Protein content of human CFPAC-1 pancreatic ductal adenocarcinoma cells (rows 1–379 of 2279)

CFPAC-1 is a human pancreatic ductal adenocarcinoma cell line derived from a liver metastasis. Cultured cells were lysed in urea buffer, and their proteins were trypsin-digested and measured without enrichment by label-free mass spectrometry.

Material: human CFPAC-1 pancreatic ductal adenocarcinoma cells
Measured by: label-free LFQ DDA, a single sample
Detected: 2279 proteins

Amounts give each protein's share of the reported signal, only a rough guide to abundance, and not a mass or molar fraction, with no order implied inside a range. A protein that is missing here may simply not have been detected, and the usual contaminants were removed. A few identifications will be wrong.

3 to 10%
gene name,accession,description
ACTB,P60709,"Actin, cytoplasmic 1"
KRT8,P05787,"Keratin, type II cytoskeletal 8"

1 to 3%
gene name,accession,description
ALDOA,P04075,Fructose-bisphosphate aldolase A
ANXA2/ANXA2P2,P07355,Annexin A2
EEF1A1/EEF1A1P5,P68104,Elongation factor 1-alpha 1
ENO1,P06733,Alpha-enolase
GAPDH,P04406,Glyceraldehyde-3-phosphate dehydrogenase
HSP90AA1,P07900,Heat shock protein HSP 90-alpha
KRT18,P05783,"Keratin, type I cytoskeletal 18"
KRT19,P08727,"Keratin, type I cytoskeletal 19"
MYH9,P35579,Myosin-9
PKM,P14618,Pyruvate kinase PKM
TGM2,P21980,Protein-glutamine gamma-glutamyltransferase 2
TUBA1B,P68363,Tubulin alpha-1B chain
VIM,P08670,Vimentin

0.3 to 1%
gene,accession,protein name
ACTN4,O43707,Alpha-actinin-4
AGR2,O95994,Anterior gradient protein 2 homolog
AHNAK,Q09666,Neuroblast differentiation-associated protein AHNAK
ANXA1,P04083,Annexin A1
ANXA4,P09525,Annexin A4
CALM1,E7EMB3,Calmodulin
CALR,P27797,Calreticulin
CFL1,P23528,Cofilin-1
CLIC1,O00299,Chloride intracellular channel protein 1
CLTC,Q00610,Clathrin heavy chain 1
CSE1L,P55060,Exportin-2
EEF2,P13639,Elongation factor 2
EZR,P15311,Ezrin
FASN,P49327,Fatty acid synthase
FLNA,P21333,Filamin-A
FLNB,O75369,Filamin-B
H2AC14/H2AC12/H2AJ/…,Q99878,Histone H2A type 1-J
H2BC9/H2BC18/H2BC13/…,Q93079,Histone H2B type 1-H
H4C1,P62805,Histone H4
HNRNPA1/HNRNPA1L2,P09651,Heterogeneous nuclear ribonucleoprotein A1
HNRNPA2B1,P22626,Heterogeneous nuclear ribonucleoproteins A2/B1
HSP90AB1,P08238,Heat shock protein HSP 90-beta
HSP90B1,P14625,Endoplasmin
HSPA5,P11021,Endoplasmic reticulum chaperone BiP
HSPA8,P11142,Heat shock cognate 71 kDa protein
HSPD1,P10809,"60 kDa heat shock protein, mitochondrial"
KRT7,P08729,"Keratin, type II cytoskeletal 7"
LDHA,P00338,L-lactate dehydrogenase A chain
LMNA,P02545,Prelamin-A/C
NME2,P22392,Nucleoside diphosphate kinase B
NPM1,P06748,Nucleophosmin
P4HB,P07237,Protein disulfide-isomerase
PDIA3,P30101,Protein disulfide-isomerase A3
PDIA4,P13667,Protein disulfide-isomerase A4
PGK1,P00558,Phosphoglycerate kinase 1
PLEC,Q15149,Plectin
PPIA,P62937,Peptidyl-prolyl cis-trans isomerase A
PRDX1,Q06830,Peroxiredoxin-1
S100A6,P06703,Protein S100-A6
TAGLN2,P37802,Transgelin-2
TMSB4X,P62328,Thymosin beta-4
TPI1,P60174,Triosephosphate isomerase
TUBB4B,P68371,Tubulin beta-4B chain
YWHAZ,P63104,14-3-3 protein zeta/delta

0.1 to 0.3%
gene name,accession,name
ACTN1,P12814,Alpha-actinin-1
AHCY,P23526,Adenosylhomocysteinase
ALDH1A3,P47895,Retinaldehyde dehydrogenase 3
ANXA3,P12429,Annexin A3
ANXA5,P08758,Annexin A5
ATP2A2,P16615,Sarcoplasmic/endoplasmic reticulum calcium ATPase 2
ATP5F1A,P25705,"ATP synthase F(1) complex subunit alpha, mitochondrial"
ATP5F1B,P06576,"ATP synthase F(1) complex subunit beta, mitochondrial"
CANX,P27824,Calnexin
CAP1,Q01518,Adenylyl cyclase-associated protein 1
CMPK1,P30085,UMP-CMP kinase
DYNC1H1,Q14204,Cytoplasmic dynein 1 heavy chain 1
EEF1D,P29692,Elongation factor 1-delta
EEF1G,P26641,Elongation factor 1-gamma
EIF4A1,P60842,Eukaryotic initiation factor 4A-I
EIF5A/EIF5AL1/EIF5A2,P63241,Eukaryotic translation initiation factor 5A-1
ERO1A,Q96HE7,ERO1-like protein alpha
G6PD,P11413,Glucose-6-phosphate 1-dehydrogenase
GANAB,Q14697,Neutral alpha-glucosidase AB
GDI2,P50395,Rab GDP dissociation inhibitor beta
GPI,P06744,Glucose-6-phosphate isomerase
GSTP1,P09211,Glutathione S-transferase P
HMGB1,P09429,High mobility group protein B1
HNRNPA3,P51991,Heterogeneous nuclear ribonucleoprotein A3
HNRNPC,P07910,Heterogeneous nuclear ribonucleoproteins C1/C2
HNRNPD,Q14103,Heterogeneous nuclear ribonucleoprotein D0
HNRNPK,P61978,Heterogeneous nuclear ribonucleoprotein K
HNRNPL,P14866,Heterogeneous nuclear ribonucleoprotein L
HNRNPU,Q00839,Heterogeneous nuclear ribonucleoprotein U
HSPA1A,P08107,Heat shock 70 kDa protein 1A/1B
HSPA4,P34932,Heat shock 70 kDa protein 4
HSPA9,P38646,"Stress-70 protein, mitochondrial"
HSPE1,P61604,"10 kDa heat shock protein, mitochondrial"
IQGAP1,P46940,Ras GTPase-activating-like protein IQGAP1
ITGB1,P05556,Integrin beta-1
LASP1,Q14847,LIM and SH3 domain protein 1
LCN2,P80188,Neutrophil gelatinase-associated lipocalin
LDHB,P07195,L-lactate dehydrogenase B chain
LGALS3,P17931,Galectin-3
LMNB1,P20700,Lamin-B1
MDH1,P40925,"Malate dehydrogenase, cytoplasmic"
MDH2,P40926,"Malate dehydrogenase, mitochondrial"
MIF,P14174,Macrophage migration inhibitory factor
MSN,P26038,Moesin
MTHFD1,P11586,"C-1-tetrahydrofolate synthase, cytoplasmic"
MVP,Q14764,Major vault protein
MYL6,P60660,Myosin light polypeptide 6
MYOF,Q9NZM1,Myoferlin
NAMPT,P43490,Nicotinamide phosphoribosyltransferase
NCL,P19338,Nucleolin
PA2G4,Q9UQ80,Proliferation-associated protein 2G4
PABPC1,P11940,Polyadenylate-binding protein 1
PARK7,Q99497,Parkinson disease protein 7
PCBP1,Q15365,Poly(rC)-binding protein 1
PDIA6,Q15084,Protein disulfide-isomerase A6
PDLIM1,O00151,PDZ and LIM domain protein 1
PFKP,Q01813,"ATP-dependent 6-phosphofructokinase, platelet type"
PFN1,P07737,Profilin-1
PGAM1,P18669,Phosphoglycerate mutase 1
PGD,P52209,"6-phosphogluconate dehydrogenase, decarboxylating"
PPA1,Q15181,Inorganic pyrophosphatase
PPIB,P23284,Peptidyl-prolyl cis-trans isomerase B
PRDX3,P30048,"Thioredoxin-dependent peroxide reductase, mitochondrial"
PRDX6,P30041,Peroxiredoxin-6
PSAP,P07602,Prosaposin
PSME1,Q06323,Proteasome activator complex subunit 1
PTMA,P06454,Prothymosin alpha
PYGB,P11216,"Glycogen phosphorylase, brain form"
RACK1,P63244,Small ribosomal subunit protein RACK1
RAN,P62826,GTP-binding nuclear protein Ran
RPL3,P39023,Large ribosomal subunit protein uL3
RPL4,P36578,Large ribosomal subunit protein uL4
RPL6,Q02878,Large ribosomal subunit protein eL6
RPL7,P18124,Large ribosomal subunit protein uL30
RPL7A,P62424,Large ribosomal subunit protein eL8
RPLP2,P05387,Large ribosomal subunit protein P2
RPN1,P04843,Dolichyl-diphosphooligosaccharide--protein glycosyltransferase subunit 1
RPS12,P25398,Small ribosomal subunit protein eS12
RPS3,P23396,Small ribosomal subunit protein uS3
RPS3A,P61247,Small ribosomal subunit protein eS1
RPS8,P62241,Small ribosomal subunit protein eS8
RPSA,P08865,Small ribosomal subunit protein uS2
S100A10,P60903,Protein S100-A10
S100A11,P31949,Protein S100-A11
SLC25A5,P05141,ADP/ATP translocase 2
SOD1,P00441,Superoxide dismutase [Cu-Zn]
SPTAN1,Q13813,"Spectrin alpha chain, non-erythrocytic 1"
SPTBN1,Q01082,"Spectrin beta chain, non-erythrocytic 1"
SQOR,Q9Y6N5,"Sulfide:quinone oxidoreductase, mitochondrial"
STIP1,P31948,Stress-induced-phosphoprotein 1
TKT,P29401,Transketolase
TMSB10,P63313,Thymosin beta-10
TPM3,P06753,Tropomyosin alpha-3 chain
TUBB,P07437,Tubulin beta chain
TUBB8,Q3ZCM7,Tubulin beta-8 chain
TUFM,P49411,"Elongation factor Tu, mitochondrial"
UBA1,P22314,Ubiquitin-like modifier-activating enzyme 1
VCL,P18206,Vinculin
VCP,P55072,Transitional endoplasmic reticulum ATPase
VDAC1,P21796,Non-selective voltage-gated ion channel VDAC1
WDR1,O75083,WD repeat-containing protein 1
XRCC5,P13010,X-ray repair cross-complementing protein 5
XRCC6,P12956,X-ray repair cross-complementing protein 6
YBX1,P67809,Y-box-binding protein 1
YWHAB,P31946,14-3-3 protein beta/alpha
YWHAE,P62258,14-3-3 protein epsilon

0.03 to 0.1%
gene name,accession,description
AARS1,P49588,"Alanine--tRNA ligase, cytoplasmic"
ACLY,P53396,ATP-citrate synthase
ACO2,Q99798,"Aconitate hydratase, mitochondrial"
ACSL5,Q9ULC5,Long-chain-fatty-acid--CoA ligase 5
ACTA1/ACTC1/ACTG2/…,P68133,"Actin, alpha skeletal muscle"
ADH1C/ADH1A,P00326,Alcohol dehydrogenase 1C
AK2,P54819,"Adenylate kinase 2, mitochondrial"
AKR1B10,O60218,Aldo-keto reductase family 1 member B10
AKR1C1,Q04828,Aldo-keto reductase family 1 member C1
AKR1C3,P42330,Aldo-keto reductase family 1 member C3
ALCAM,Q13740,CD166 antigen
ALDH1A1,P00352,Aldehyde dehydrogenase 1A1
ALDH2,P05091,"Aldehyde dehydrogenase, mitochondrial"
ANP32A,P39687,Acidic leucine-rich nuclear phosphoprotein 32 family member A
ANXA11,P50995,Annexin A11
APEX1,P27695,DNA repair nuclease/redox regulator APEX1
ARCN1,P48444,Coatomer subunit delta
ARF1/ARF3,P84077,ADP-ribosylation factor 1
ARHGDIA,P52565,Rho GDP-dissociation inhibitor 1
ASPH,Q12797,Aspartyl/asparaginyl beta-hydroxylase
ATIC,P31939,Bifunctional purine biosynthesis protein ATIC
ATP1A1,P05023,Sodium/potassium-transporting ATPase subunit alpha-1
B2M,P61769,Beta-2-microglobulin
BLVRB,P30043,Flavin reductase (NADPH)
CALU,O43852,Calumenin
CAND1,Q86VP6,Cullin-associated NEDD8-dissociated protein 1
CAPG,P40121,Macrophage-capping protein
CAPN2,P17655,Calpain-2 catalytic subunit
CAPNS1,P04632,Calpain small subunit 1
CAPZA1,P52907,F-actin-capping protein subunit alpha-1
CAPZA2,P47755,F-actin-capping protein subunit alpha-2
CAPZB,P47756,F-actin-capping protein subunit beta
CAST,P20810,Calpastatin
CBR1,P16152,Carbonyl reductase [NADPH] 1
CCT2,P78371,T-complex protein 1 subunit beta
CCT3,P49368,T-complex protein 1 subunit gamma
CCT4,P50991,T-complex protein 1 subunit delta
CCT5,P48643,T-complex protein 1 subunit epsilon
CCT6A,P40227,T-complex protein 1 subunit zeta
CCT7,Q99832,T-complex protein 1 subunit eta
CCT8,P50990,T-complex protein 1 subunit theta
CKAP4,Q07065,Cytoskeleton-associated protein 4
COPA,P53621,Coatomer subunit alpha
COPB1,P53618,Coatomer subunit beta
COPB2,P35606,Coatomer subunit beta'
COTL1,Q14019,Coactosin-like protein
CRABP2,P29373,Cellular retinoic acid-binding protein 2
CRIP1,P50238,Cysteine-rich protein 1
CRIP2,P52943,Cysteine-rich protein 2
CRYZ,Q08257,Quinone oxidoreductase
CSTB,P04080,Cystatin-B
CTNNA1,P35221,Catenin alpha-1
CTNND1,O60716,Catenin delta-1
CTSD,P07339,Cathepsin D
CTTN,Q14247,Src substrate cortactin
DARS1,P14868,"Aspartate--tRNA ligase, cytoplasmic"
DDX1,Q92499,ATP-dependent RNA helicase DDX1
DDX39B,Q13838,Spliceosome RNA helicase DDX39B
DDX5,P17844,Probable ATP-dependent RNA helicase DDX5
DHX9,Q08211,ATP-dependent RNA helicase A
DSTN,P60981,Destrin
ECHS1,P30084,"Enoyl-CoA hydratase, mitochondrial"
EEF1B2,P24534,Elongation factor 1-beta
EHD1,Q9H4M9,EH domain-containing protein 1
EIF2S1,P05198,Eukaryotic translation initiation factor 2 subunit 1
EIF2S3/EIF2S3B,P41091,Eukaryotic translation initiation factor 2 subunit 3
EIF3A,Q14152,Eukaryotic translation initiation factor 3 subunit A
EIF4G1,Q04637,Eukaryotic translation initiation factor 4 gamma 1
EPRS1,P07814,Bifunctional glutamate/proline--tRNA ligase
FDPS,P14324,Farnesyl pyrophosphate synthase
FKBP1A,P62942,Peptidyl-prolyl cis-trans isomerase FKBP1A
FKBP3,Q00688,Peptidyl-prolyl cis-trans isomerase FKBP3
FKBP4,Q02790,Peptidyl-prolyl cis-trans isomerase FKBP4
FSCN1,Q16658,Fascin
FUBP1,Q96AE4,Far upstream element-binding protein 1
G3BP1,Q13283,Ras GTPase-activating protein-binding protein 1
GART,P22102,Trifunctional purine biosynthetic protein adenosine-3
GFPT1,Q06210,Glutamine--fructose-6-phosphate aminotransferase [isomerizing] 1
GLO1,Q04760,Lactoylglutathione lyase
GLUD1/GLUD2,P00367,"Glutamate dehydrogenase 1, mitochondrial"
GOT2,P00505,"Aspartate aminotransferase, mitochondrial"
GSTO1,P78417,Glutathione S-transferase omega-1
H3C15/H3-4/H3-3A/…,Q71DI3,Histone H3.2
HADHA,P40939,"Trifunctional enzyme subunit alpha, mitochondrial"
HDGF,P51858,Hepatoma-derived growth factor
HDLBP,Q00341,Vigilin
HINT1,P49773,Adenosine 5'-monophosphoramidase HINT1
HLA-A,P04439,"HLA class I histocompatibility antigen, A alpha chain"
HLA-DRA,P01903,"HLA class II histocompatibility antigen, DR alpha chain"
HLA-DRB1,P01911,"HLA class II histocompatibility antigen, DRB1 beta chain"
HMGA1,P17096,High mobility group protein HMG-I/HMG-Y
HNRNPA0,Q13151,Heterogeneous nuclear ribonucleoprotein A0
HNRNPF,P52597,Heterogeneous nuclear ribonucleoprotein F
HNRNPH1,P31943,Heterogeneous nuclear ribonucleoprotein H
HNRNPM,P52272,Heterogeneous nuclear ribonucleoprotein M
HNRNPUL2,Q1KMD3,Heterogeneous nuclear ribonucleoprotein U-like protein 2
HSD17B4,P51659,Peroxisomal multifunctional enzyme type 2
HSPB1,P04792,Heat shock protein beta-1
HYOU1,Q9Y4L1,Hypoxia up-regulated protein 1
IDH1,O75874,Isocitrate dehydrogenase [NADP] cytoplasmic
IDH2,P48735,"Isocitrate dehydrogenase [NADP], mitochondrial"
IGFBP3,P17936,Insulin-like growth factor-binding protein 3
ILF3,Q12906,Interleukin enhancer-binding factor 3
IMPDH2,P12268,Inosine-5'-monophosphate dehydrogenase 2
ITGB4,P16144,Integrin beta-4
JUP,P14923,Junction plakoglobin
KIF5B,P33176,Kinesin-1 heavy chain
KPNB1,Q14974,Importin subunit beta-1
KTN1,Q86UP2,Kinectin
LAD1,O00515,Ladinin-1
LGALS1,P09382,Galectin-1
LRPPRC,P42704,"Leucine-rich PPR motif-containing protein, mitochondrial"
LRRC59,Q96AG4,Leucine-rich repeat-containing protein 59
LTA4H,P09960,Leukotriene A-4 hydrolase
MATR3,P43243,Matrin-3
MT2A/MT1M/MT1G,P02795,Metallothionein-2
MYL12A/MYL12B,P19105,Myosin regulatory light chain 12A
NASP,P49321,Nuclear autoantigenic sperm protein
NNMT,P40261,Nicotinamide N-methyltransferase
NONO,Q15233,Non-POU domain-containing octamer-binding protein
NPEPPS,P55786,Puromycin-sensitive aminopeptidase
NQO1,P15559,NAD(P)H dehydrogenase [quinone] 1
OLA1,Q9NTK5,Obg-like ATPase 1
PAICS,P22234,Bifunctional phosphoribosylaminoimidazole carboxylase/phosphoribosylaminoimidazole succinocarboxamide synthetase
PCBP2,Q15366,Poly(rC)-binding protein 2
PCNA,P12004,Proliferating cell nuclear antigen
PDLIM5,Q96HC4,PDZ and LIM domain protein 5
PEBP1,P30086,Phosphatidylethanolamine-binding protein 1
PGM1,P36871,Phosphoglucomutase-1
PHB1,P35232,Prohibitin 1
PLIN3,O60664,Perilipin-3
PLS1,Q14651,Plastin-1
PLS3,P13797,Plastin-3
PPP1CA,P62136,Serine/threonine-protein phosphatase PP1-alpha catalytic subunit
PPP2R1A,P30153,Serine/threonine-protein phosphatase 2A 65 kDa regulatory subunit A alpha isoform
PRDX5,P30044,"Peroxiredoxin-5, mitochondrial"
PRKCSH,P14314,Glucosidase 2 subunit beta
PRKDC,P78527,DNA-dependent protein kinase catalytic subunit
PSMA1,P25786,Proteasome subunit alpha type-1
PSMA5,P28066,Proteasome subunit alpha type-5
PSMA6,P60900,Proteasome subunit alpha type-6
PSMA7,O14818,Proteasome subunit alpha type-7
PSMB1,P20618,Proteasome subunit beta type-1
PSMC6,P62333,26S proteasome regulatory subunit 10B
PSMD2,Q13200,26S proteasome non-ATPase regulatory subunit 2
PSME2,Q9UL46,Proteasome activator complex subunit 2
PTBP1,P26599,Polypyrimidine tract-binding protein 1
PTGES3,Q15185,Prostaglandin E synthase 3
RANBP1,P43487,Ran-specific GTPase-activating protein
RARS1,P54136,"Arginine--tRNA ligase, cytoplasmic"
RBMX,P38159,"RNA-binding motif protein, X chromosome"
RBP1,P09455,Retinol-binding protein 1
RHOA,P61586,Transforming protein RhoA
RPL10,P27635,Large ribosomal subunit protein uL16
RPL10A,P62906,Large ribosomal subunit protein uL1
RPL12,P30050,Large ribosomal subunit protein uL11
RPL13,P26373,Large ribosomal subunit protein eL13
RPL15,P61313,Large ribosomal subunit protein eL15
RPL17,P18621,Large ribosomal subunit protein uL22
RPL18,Q07020,Large ribosomal subunit protein eL18
RPL22,P35268,Large ribosomal subunit protein eL22
RPL23A,P62750,Large ribosomal subunit protein uL23
RPL26L1,Q9UNX3,Ribosomal protein uL24-like
RPL27,P61353,Large ribosomal subunit protein eL27
RPL32,P62910,Large ribosomal subunit protein eL32
RPL5,P46777,Large ribosomal subunit protein uL18
RPL9,P32969,Large ribosomal subunit protein uL6
RPLP0/RPLP0P6,P05388,Large ribosomal subunit protein uL10
RPN2,P04844,Dolichyl-diphosphooligosaccharide--protein glycosyltransferase subunit 2
RPS11,P62280,Small ribosomal subunit protein uS17
RPS13,P62277,Small ribosomal subunit protein uS15
RPS14,P62263,Small ribosomal subunit protein uS11
RPS15A,P62244,Small ribosomal subunit protein uS8
RPS16,P62249,Small ribosomal subunit protein uS9
RPS18,P62269,Small ribosomal subunit protein uS13
RPS19,P39019,Small ribosomal subunit protein eS19
RPS2,P15880,Small ribosomal subunit protein uS5
RPS20,P60866,Small ribosomal subunit protein uS10
RPS27A/UBA52/UBB/…,P62979,Ubiquitin-ribosomal protein eS31 fusion protein
RPS4X,P62701,"Small ribosomal subunit protein eS4, X isoform"
RPS7,P62081,Small ribosomal subunit protein eS7
RPS9,P46781,Small ribosomal subunit protein uS4
RRBP1,Q9P2E9,Ribosome-binding protein 1
RTN4,Q9NQC3,Reticulon-4
RUVBL1,Q9Y265,RuvB-like 1
SEPTIN9,Q9UHD8,Septin-9
SERBP1,Q8NC51,SERPINE1 mRNA-binding protein 1
SERPINB1,P30740,Leukocyte elastase inhibitor
SERPINB5,P36952,Serpin B5
SERPINH1,P50454,Serpin H1
SET,Q01105,Protein SET
SFPQ,P23246,"Splicing factor, proline- and glutamine-rich"
SND1,Q7KZF4,Staphylococcal nuclease domain-containing protein 1
SRI,P30626,Sorcin
SRSF1,Q07955,Serine/arginine-rich splicing factor 1
STMN1,P16949,Stathmin
SYNCRIP,O60506,Heterogeneous nuclear ribonucleoprotein Q
TALDO1,P37837,Transaldolase
TBCA,O75347,Tubulin-specific chaperone A
TCP1,P17987,T-complex protein 1 subunit alpha
TES,Q9UGI8,Testin
TFRC,P02786,Transferrin receptor protein 1
TLN1,Q9Y490,Talin-1
TPM1,P09493,Tropomyosin alpha-1 chain
TPM4,P67936,Tropomyosin alpha-4 chain
TUBB2B,Q9BVA1,Tubulin beta-2B chain
TXN,P10599,Thioredoxin
TXNDC5,Q8NBS9,Thioredoxin domain-containing protein 5
UGDH,O60701,UDP-glucose 6-dehydrogenase
VARS1,P26640,Valine--tRNA ligase
VDAC2,P45880,Non-selective voltage-gated ion channel VDAC2
WARS1,P23381,"Tryptophan--tRNA ligase, cytoplasmic"
YWHAG,P61981,14-3-3 protein gamma
YWHAQ,P27348,14-3-3 protein theta

Keratins 8, 19, 18 and 7 are prominent, and the secretory-epithelial protein AGR2 also appears among the more abundant proteins, as expected for a ductal adenocarcinoma. Transglutaminase 2 and vimentin rank high as well.